ADAR1 p110 proximity labeling in interferon-alpha-treated human Flp-In T-REx 293 cells

BirA*-tagged ADAR1 p110, the constitutive nuclear isoform of the RNA-editing enzyme ADAR1, was expressed in human Flp-In T-REx 293 cells. Proteins biotinylated near the bait were purified on streptavidin and compared with those labelled by BirA-GFP. Both lines were treated with interferon alpha 2a (2000 IU/ml), which switches on interferon-stimulated genes, including the p150 isoform of ADAR1.

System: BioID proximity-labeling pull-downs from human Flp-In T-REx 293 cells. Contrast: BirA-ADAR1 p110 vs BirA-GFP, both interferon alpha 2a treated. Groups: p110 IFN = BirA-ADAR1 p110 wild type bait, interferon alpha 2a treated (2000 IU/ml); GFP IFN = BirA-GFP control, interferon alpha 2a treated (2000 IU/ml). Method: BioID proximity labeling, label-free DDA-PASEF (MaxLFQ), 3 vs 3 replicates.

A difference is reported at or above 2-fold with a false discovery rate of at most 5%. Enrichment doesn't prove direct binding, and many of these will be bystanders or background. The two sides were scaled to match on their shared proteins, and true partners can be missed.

Of 465 proteins tested, 125 were enriched.

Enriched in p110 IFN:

| Gene | Protein id | Fold change | Same direction in |
| --- | --- | --- | --- |
| MKI67 | P46013 | 6.5× | 3/3 |
| DHX9 | Q08211 | 6.4× | 3/3 |
| DDX21 | Q9NR30 | 5.5× | 3/3 |
| SLC25A5 | P05141 | 5.1× | 3/3 |
| NCL | P19338 | 4.7× | 3/3 |
| NONO | Q15233 | 4.7× | 3/3 |
| TOP2A | P11388 | 3.7× | 3/3 |
| RSL1D1 | O76021 | 3.2× | 3/3 |
| STEEP1 | Q9H5V9 | 3.1× | 3/3 |
| PRMT1 | Q99873 | 3× | 3/3 |
| DHX15 | O43143 | 2.9× | 3/3 |
| XRCC6 | P12956 | 2.9× | 3/3 |
| ACLY | P53396 | 2.8× | 3/3 |
| TUBB | P07437 | 2.7× | 3/3 |
| DDX39B | Q13838 | 2.6× | 3/3 |
| DDX5 | P17844 | 2.6× | 3/3 |
| SUPT16H | Q9Y5B9 | 2.5× | 3/3 |
| RPL13 | P26373 | 2.5× | 2/2 |
| FASN | P49327 | 2.5× | 3/3 |
| RPS8 | P62241 | 2.4× | 3/3 |
| HNRNPU | Q00839 | 2.4× | 3/3 |
| PFN1 | P07737 | 2.4× | 3/3 |
| STAU1 | O95793 | 2.3× | 3/3 |
| DYNC1H1 | Q14204 | 2.3× | 3/3 |
| ATP1A1 | P05023 | 2.3× | 3/3 |
| RACK1 | P63244 | 2.3× | 3/3 |
| RPL24 | P83731 | 2.3× | 3/3 |
| SNRNP200 | O75643 | 2.3× | 3/3 |
| FTSJ3 | Q8IY81 | 2.3× | 3/3 |
| RAN | P62826 | 2.2× | 3/3 |
| PARP1 | P09874 | 2.2× | 3/3 |
| PRKDC | P78527 | 2.2× | 3/3 |
| PKM | P14618 | 2.2× | 3/3 |
| ADD3 | Q9UEY8 | 2.2× | 2/2 |
| HNRNPK | P61978 | 2.2× | 3/3 |
| CLTC | Q00610 | 2.2× | 3/3 |
| YLPM1 | P49750 | 2.2× | 3/3 |
| RAB1A | P62820 | 2.1× | 3/3 |
| RANBP2 | P49792 | 2.1× | 3/3 |
| TUFM | P49411 | 2× | 3/3 |
| SF3B3 | Q15393 | 2× | 3/3 |
| VDAC2 | P45880 | 2× | 3/3 |

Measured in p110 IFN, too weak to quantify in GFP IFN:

| Gene | Accession | Replicates detected |
| --- | --- | --- |
| ADAR | P55265 | 3/3 |
| ILF3 | Q12906 | 3/3 |
| ZFR | Q96KR1 | 3/3 |
| DDX10 | Q13206 | 3/3 |
| TRIR | Q9BQ61 | 3/3 |
| ESYT1 | Q9BSJ8 | 3/3 |
| UTP14A | Q9BVJ6 | 3/3 |
| KIF4A | O95239 | 3/3 |
| DNTTIP2 | Q5QJE6 | 3/3 |
| UTP20 | O75691 | 3/3 |
| NOL11 | Q9H8H0 | 3/3 |
| STRBP | Q96SI9 | 3/3 |
| ZNF346 | Q9UL40 | 3/3 |
| CPSF6 | Q16630 | 3/3 |
| FBL | P22087 | 3/3 |
| NKRF | O15226 | 3/3 |
| PRPF8 | Q6P2Q9 | 3/3 |
| XRN2 | Q9H0D6 | 3/3 |
| HNRNPR | O43390 | 3/3 |
| SRFBP1 | Q8NEF9 | 3/3 |
| NPM1 | P06748 | 3/3 |
| NAT10 | Q9H0A0 | 3/3 |
| BUB3 | O43684 | 3/3 |
| MYBBP1A | Q9BQG0 | 3/3 |
| EXOSC9 | Q06265 | 3/3 |
| HNRNPA3 | P51991 | 3/3 |
| COPA | P53621 | 3/3 |
| STT3A | P46977 | 3/3 |
| POP1 | Q99575 | 3/3 |
| BAZ1B | Q9UIG0 | 3/3 |
| HEATR1 | Q9H583 | 3/3 |
| DHX30 | Q7L2E3 | 3/3 |
| WDR43 | Q15061 | 3/3 |
| PES1 | O00541 | 3/3 |
| RBM33 | Q96EV2 | 3/3 |
| HACD3 | Q9P035 | 3/3 |
| SDAD1 | Q9NVU7 | 3/3 |
| CRNKL1 | Q9BZJ0 | 3/3 |
| SLC25A6 | P12236 | 3/3 |
| RPL23 | P62829 | 3/3 |
| PRMT5 | O14744 | 3/3 |
| RPS9 | P46781 | 3/3 |
| HUWE1 | Q7Z6Z7 | 3/3 |
| PRCC | Q92733 | 3/3 |
| GNAI3 | P08754 | 3/3 |
| SMAP | O00193 | 3/3 |
| MSH6 | P52701 | 3/3 |
| HNRNPUL1 | Q9BUJ2 | 3/3 |
| RPS11 | P62280 | 3/3 |
| PFAS | O15067 | 3/3 |
| ACOT7 | O00154 | 3/3 |
| RPL3 | P39023 | 3/3 |
| RPS27L | Q71UM5 | 3/3 |
| NOL8 | Q76FK4 | 3/3 |
| NARS1 | O43776 | 3/3 |
| PPIL4 | Q8WUA2 | 3/3 |
| NVL | O15381 | 3/3 |
| MCM3 | P25205 | 3/3 |
| CAD | P27708 | 3/3 |
| RCC2 | Q9P258 | 3/3 |
| PSME3 | P61289 | 3/3 |
| TOP2B | Q02880 | 3/3 |
| WDR36 | Q8NI36 | 3/3 |
| RPL9 | P32969 | 3/3 |
| NUP205 | Q92621 | 3/3 |
| EIF3D | O15371 | 3/3 |
| CCT7 | Q99832 | 3/3 |
| FUS | P35637 | 3/3 |
| STAU2 | Q9NUL3 | 3/3 |
| SUB1 | P53999 | 3/3 |
| TRMT1L | Q7Z2T5 | 3/3 |
| MCM5 | P33992 | 3/3 |
| RNPS1 | Q15287 | 3/3 |
| PRDX4 | Q13162 | 3/3 |
| RRS1 | Q15050 | 3/3 |
| SLU7 | O95391 | 3/3 |
| PRPF3 | O43395 | 3/3 |
| PHF10 | Q8WUB8 | 3/3 |
| DGCR8 | Q8WYQ5 | 3/3 |
| NCBP3 | Q53F19 | 3/3 |
| BMS1 | Q14692 | 3/3 |
| PDE12 | Q6L8Q7 | 3/3 |
| LAS1L | Q9Y4W2 | 3/3 |

Under interferon the p110 neighbourhood is dominated by nucleolar and RNA-processing proteins such as MKI67, DHX9, DDX21, nucleolin, PES1 and UTP14A. ILF3 and the Staufen dsRNA-binding protein STAU1 are also enriched. Labelling marks proximity rather than direct binding.